Title: Protein tyrosine phosphatase non-receptor type 13 (PTPN13) in Chlorocebus sabaeus

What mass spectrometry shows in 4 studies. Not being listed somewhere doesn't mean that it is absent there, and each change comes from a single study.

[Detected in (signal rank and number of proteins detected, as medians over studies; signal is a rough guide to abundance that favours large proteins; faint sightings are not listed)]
COS-7 cells: no. 2300 of 7900 (1 study)
Vero E6 cells (Chlorocebus sabaeus with Severe acute respiratory syndrome coronavirus 2): no. 2800 of 5300 (2 studies, 1700 to 3900)
Vero E6 cells: no. 3000 of 5100 (2 studies, 2300 to 3700)